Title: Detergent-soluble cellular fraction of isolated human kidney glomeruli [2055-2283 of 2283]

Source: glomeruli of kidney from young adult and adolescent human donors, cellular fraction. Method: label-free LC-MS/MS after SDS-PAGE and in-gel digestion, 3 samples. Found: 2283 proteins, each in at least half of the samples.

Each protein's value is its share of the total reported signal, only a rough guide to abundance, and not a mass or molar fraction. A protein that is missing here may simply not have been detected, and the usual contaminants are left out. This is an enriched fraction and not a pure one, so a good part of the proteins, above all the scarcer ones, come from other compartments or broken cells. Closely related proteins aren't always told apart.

NUP160: 9.5 ppm, usual location: nucleus and nuclear pore complex; CDC42BPA: 9.5 ppm, usual location: cytoplasm and cell projection; THBS1: 9.4 ppm, seen in 2 of 3, usual location: secreted and cell surface; SEC23IP: 9.4 ppm; QSOX2: 9.4 ppm; KDR: 9.4 ppm; SH3BGRL: 9.3 ppm, usual location: cytoplasm and cytosol; FUS: 9.3 ppm, seen in 2 of 3; PEX14: 9.3 ppm, usual location: peroxisome; CRIM1: 9.3 ppm, usual location: secreted and cell membrane; PARS2: 9.3 ppm, usual location: mitochondrion; HSDL1: 9.2 ppm, usual location: mitochondrion; CHCHD4: 9.2 ppm, usual location: mitochondrion; MRPS25: 9.2 ppm, usual location: mitochondrion; MRPS2: 9.1 ppm; RPS24: 9.1 ppm; PLLP: 9.1 ppm, seen in 2 of 3, usual location: cell membrane and myelin membrane; HSP90AB4P: 9 ppm, seen in 2 of 3, usual location: cytoplasm; LPGAT1: 9 ppm, usual location: endoplasmic reticulum; SLC5A9: 8.9 ppm, seen in 2 of 3, usual location: cell membrane; MTTP: 8.9 ppm; USP15: 8.9 ppm, usual location: cytoplasm and nucleus.
RPS6: 8.9 ppm, seen in 2 of 3, usual location: cytoplasm and nucleus; SBDS: 8.8 ppm, usual location: cytoplasm and nucleus; VAV2: 8.8 ppm, seen in 2 of 3; NAP1L1: 8.8 ppm; PSMC2: 8.8 ppm, usual location: cytoplasm; PLBD1: 8.8 ppm, usual location: lysosome; F13A1: 8.6 ppm, seen in 2 of 3; SARS: 8.6 ppm; CES1: 8.6 ppm; FLII: 8.6 ppm; CUTA: 8.5 ppm; DPY19L1: 8.5 ppm; SLC1A4: 8.5 ppm; ITIH4: 8.5 ppm; SIRT5: 8.4 ppm, usual location: mitochondrion and cytoplasm; MON2: 8.4 ppm; PNKD: 8.4 ppm, usual location: cell membrane and mitochondrion; SLC25A29: 8.4 ppm, usual location: mitochondrion; CDHR5: 8.3 ppm, seen in 2 of 3; MRPL46: 8.3 ppm, usual location: mitochondrion; COPS6: 8.3 ppm; NFU1: 8.2 ppm, seen in 2 of 3.
VPS13C: 8.1 ppm, usual location: mitochondrion and lipid droplet; SKIC8: 8.1 ppm, usual location: nucleus and cytoplasm; SNX3: 8.1 ppm, usual location: early endosome and cytoplasmic vesicle; CHCHD2P9: 8.1 ppm, usual location: mitochondrion; NDRG3: 8 ppm; PDCD10: 8 ppm, usual location: cytoplasm and Golgi; MAVS: 7.9 ppm, usual location: mitochondrion and peroxisome; PRRC1: 7.9 ppm, usual location: Golgi and cytoplasm; CDH1: 7.9 ppm; NDUFAF1: 7.9 ppm; PRELP: 7.9 ppm, usual location: secreted and extracellular space; DDX1: 7.8 ppm, seen in 2 of 3, usual location: nucleus and cytoplasm; LMO7: 7.8 ppm, seen in 2 of 3; PSMD11: 7.8 ppm, usual location: nucleus and cytoplasm; EPN2: 7.7 ppm, seen in 2 of 3; MRPS18B: 7.7 ppm; EIF4G1: 7.7 ppm; RAB2B: 7.6 ppm, usual location: cell membrane and endoplasmic reticulum; RAI14: 7.6 ppm, usual location: cytoplasm and cytoskeleton; CD163: 7.5 ppm; C9J7I2 (UPF0505 protein C16orf62): 7.5 ppm; GORASP2: 7.5 ppm, usual location: Golgi and endoplasmic reticulum.
TRIM28: 7.5 ppm; TTC19: 7.5 ppm; LUC7L3: 7.4 ppm; PRMT5: 7.4 ppm; UBE4A: 7.4 ppm; ERBB2IP: 7.4 ppm; UGT8: 7.4 ppm, usual location: membrane and endoplasmic reticulum; GOSR1: 7.4 ppm; ECSIT: 7.4 ppm, seen in 2 of 3, usual location: cytoplasm and nucleus; GDPD3: 7.3 ppm, usual location: membrane and cytoplasm; SNRNP70: 7.3 ppm, seen in 2 of 3, usual location: nucleus and nucleoplasm; GBF1: 7.3 ppm, usual location: Golgi and endoplasmic reticulum; KIF5B: 7.2 ppm, usual location: cytoplasm and cytoskeleton; MRPS28: 7.2 ppm; RAB4A: 7.2 ppm; TBL2: 7.2 ppm; HUWE1: 7.2 ppm; SLCO4C1: 7.2 ppm, usual location: basolateral cell membrane; EPDR1: 7.2 ppm; PLCD1: 7.1 ppm, seen in 2 of 3; MAN2A2: 7.1 ppm; SKIC3: 7.1 ppm, usual location: cytoplasm and nucleus.
ATL2: 7.1 ppm, usual location: endoplasmic reticulum; FBXL20: 7.1 ppm, usual location: cytoplasm; SNRPF: 7.1 ppm, usual location: cytoplasm and cytosol; TUBB3: 7 ppm; GC: 7 ppm; ACSL5: 7 ppm, usual location: mitochondrion and endoplasmic reticulum; MRPL39: 6.9 ppm; CORO1C: 6.9 ppm; AGL: 6.9 ppm, seen in 2 of 3; U2AF2: 6.9 ppm; CD276: 6.9 ppm; AGR2: 6.8 ppm, seen in 2 of 3; RGN: 6.8 ppm, usual location: cytoplasm; HNRNPAB: 6.8 ppm; DBNL: 6.7 ppm, usual location: cytoplasm and cytoskeleton; ENPP6: 6.7 ppm, usual location: cell membrane; VPS4A: 6.7 ppm, usual location: late endosome membrane and midbody; VWA1: 6.7 ppm, seen in 2 of 3; CBX3: 6.6 ppm, usual location: nucleus; ERH: 6.6 ppm, usual location: nucleus; RMDN2: 6.5 ppm, usual location: membrane and cytoplasm; ITGB8: 6.5 ppm, usual location: cell membrane.
STX2: 6.5 ppm, usual location: membrane; IPO7: 6.5 ppm, usual location: cytoplasm and nucleus; SNTB1: 6.5 ppm, usual location: cell membrane and sarcolemma; VASN: 6.3 ppm, usual location: membrane and secreted; RNF170: 6.3 ppm, usual location: endoplasmic reticulum; DNAJC1: 6.2 ppm, usual location: endoplasmic reticulum and nucleus; EXOG: 6.2 ppm; SOAT1: 6.2 ppm; DSCR3: 6.2 ppm; GCA: 6.1 ppm; FXR1: 6.1 ppm, seen in 2 of 3; SMIM12: 6.1 ppm; SLC12A2: 6 ppm; STEAP4: 6 ppm, usual location: cell membrane and Golgi; PARP1: 6 ppm; COA1: 6 ppm, usual location: mitochondrion; A1BG: 6 ppm, usual location: secreted; REEP6: 6 ppm, usual location: endoplasmic reticulum and cytoplasmic vesicle; CLDN10: 6 ppm, usual location: cell junction and tight junction; SEH1L: 6 ppm, usual location: chromosome and centromere; TNS1: 6 ppm; NUBPL: 5.9 ppm.
ST14: 5.9 ppm; MRPL1: 5.9 ppm, usual location: mitochondrion; C1QC: 5.9 ppm, seen in 2 of 3, usual location: secreted and cell surface; ASPDH: 5.9 ppm; SLC5A3: 5.8 ppm, seen in 2 of 3, usual location: apical cell membrane and basolateral cell membrane; SLC25A40: 5.8 ppm, usual location: mitochondrion; FBLN5: 5.8 ppm; PPIC: 5.8 ppm; NOS3: 5.8 ppm, seen in 2 of 3, usual location: cell membrane and membrane; ARFGEF1: 5.8 ppm, usual location: cytoplasm and perinuclear region; RBM8A: 5.8 ppm, usual location: nucleus and cytoplasm; PHPT1: 5.7 ppm, usual location: cytoplasm; SLC34A2-ROS1: 5.7 ppm; TNXB: 5.6 ppm; PROM1: 5.6 ppm, seen in 2 of 3; UBR4: 5.6 ppm; LRPAP1: 5.5 ppm; CFHR5: 5.5 ppm, seen in 2 of 3; SDF4: 5.4 ppm, usual location: Golgi and cytoplasm; GPAT4: 5.4 ppm, seen in 2 of 3, usual location: endoplasmic reticulum; ARG2: 5.4 ppm, usual location: mitochondrion; EXOC4: 5.1 ppm.
CLMN: 4.9 ppm, usual location: membrane; SF3B4: 4.8 ppm, seen in 2 of 3; MRPL3: 4.8 ppm; NUP43: 4.8 ppm; HS2ST1: 4.7 ppm; XPNPEP3: 4.7 ppm, usual location: mitochondrion and cytoplasm; IGHG3: 4.7 ppm; ALDH16A1: 4.7 ppm, seen in 2 of 3; SLC47A1: 4.7 ppm, seen in 2 of 3; NIBAN1: 4.7 ppm, usual location: cytoplasm and membrane; CLDN7: 4.7 ppm; SNTA1: 4.7 ppm, seen in 2 of 3, usual location: cell membrane and sarcolemma; ADAM15: 4.6 ppm; NPL: 4.5 ppm, usual location: cytoplasm; MMRN2: 4.4 ppm, seen in 2 of 3, usual location: secreted and extracellular space; SYNCRIP: 4.3 ppm; USP5: 4.3 ppm, usual location: cytoplasm and stress granule; MPO: 4.3 ppm, usual location: lysosome; ASRGL1: 4.2 ppm, seen in 2 of 3, usual location: cytoplasm; RECK: 4.2 ppm, usual location: cell membrane; INADL: 4.1 ppm, seen in 2 of 3; GOLM1: 4.1 ppm, usual location: Golgi.
FNDC3A: 4.1 ppm, usual location: Golgi; CNN1: 4.1 ppm; FBL: 4.1 ppm; C8A: 4 ppm, usual location: secreted and target cell membrane; THOC2: 4 ppm, seen in 2 of 3, usual location: nucleus and cytoplasm; TOP2B: 3.9 ppm, usual location: nucleus and nucleolus; CYP17A1: 3.9 ppm; ITIH5: 3.9 ppm; RCC1: 3.8 ppm, usual location: nucleus and chromosome; EPPK1: 3.8 ppm, seen in 2 of 3, usual location: cytoplasm and cytoskeleton; ME3: 3.7 ppm, usual location: mitochondrion; THNSL1: 3.6 ppm; APLNR: 3.6 ppm, seen in 2 of 3; MAN1B1: 3.5 ppm; ZW10: 3.5 ppm, seen in 2 of 3, usual location: cytoplasm and endoplasmic reticulum; PTCD3: 3.4 ppm, seen in 2 of 3, usual location: mitochondrion; APLP2: 3.4 ppm, seen in 2 of 3, usual location: cell membrane and nucleus; BLVRA: 3.4 ppm, seen in 2 of 3, usual location: cytoplasm and cytosol; MYBBP1A: 3.3 ppm; TUBB6: 3.3 ppm, usual location: cytoplasm and cytoskeleton; ALDH8A1: 3.3 ppm, usual location: cytoplasm; PLEKHA6: 3.2 ppm.
PTPRC: 3.2 ppm, usual location: cell membrane and membrane raft; SNX4: 3.2 ppm; NBAS: 3.2 ppm, seen in 2 of 3; VPS45: 3.1 ppm, seen in 2 of 3; A0A087X0K0 (Collagen alpha-1(XV) chain): 3.1 ppm, seen in 2 of 3; AIMP1: 3 ppm, usual location: nucleus and cytoplasm; STAT3: 3 ppm, seen in 2 of 3, usual location: cytoplasm and nucleus; ITPR3: 3 ppm, usual location: endoplasmic reticulum and cytoplasmic vesicle; RAB9A: 2.9 ppm, seen in 2 of 3, usual location: cell membrane and endoplasmic reticulum; SLC1A1: 2.9 ppm, seen in 2 of 3, usual location: cell membrane and apical cell membrane; SULT1A1: 2.8 ppm, seen in 2 of 3, usual location: cytoplasm; MRRF: 2.8 ppm, seen in 2 of 3; SPAG9: 2.8 ppm, usual location: cytoplasm and perinuclear region; MXRA7: 2.8 ppm, seen in 2 of 3, usual location: membrane; TPD52: 2.8 ppm, seen in 2 of 3; CHI3L1: 2.8 ppm, seen in 2 of 3, usual location: secreted and extracellular space; PLBD2: 2.8 ppm, seen in 2 of 3, usual location: lysosome; HIGD2A: 2.7 ppm, seen in 2 of 3, usual location: mitochondrion; SLC25A25: 2.6 ppm, seen in 2 of 3, usual location: mitochondrion; ABCC2: 2.6 ppm, seen in 2 of 3, usual location: apical cell membrane; CPSF6: 2.5 ppm; NOP2: 2.4 ppm, seen in 2 of 3, usual location: nucleus and nucleolus.
TMEM128: 2.2 ppm; ATP13A3: 2.1 ppm, seen in 2 of 3, usual location: recycling endosome membrane and early endosome membrane; RPL17: 1.7 ppm, seen in 2 of 3; RSL1D1: 1.7 ppm, seen in 2 of 3, usual location: nucleus and nucleolus; P4HA2: 1.7 ppm, seen in 2 of 3; TMEM176B: 1.6 ppm, seen in 2 of 3; CYBB: 1.5 ppm, seen in 2 of 3, usual location: cell membrane; ACAD10: 1.4 ppm, seen in 2 of 3; AARS2: 1.3 ppm, seen in 2 of 3, usual location: mitochondrion.